# Equus caballus DCAF8 (Uncharacterized protein)

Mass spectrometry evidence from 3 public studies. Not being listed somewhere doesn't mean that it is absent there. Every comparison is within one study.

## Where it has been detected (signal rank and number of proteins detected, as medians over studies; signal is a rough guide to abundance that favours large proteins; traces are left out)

  left atrium	rank 1600 of 3100 (3 studies, 1600 to 1900)
  right ventricle	rank 2000 of 4600 (1 study)
  right atrium	rank 1900 of 3900 (2 studies, 1700 to 2100)
  left ventricle	rank 1900 of 3600 (2 studies, 1600 to 2100)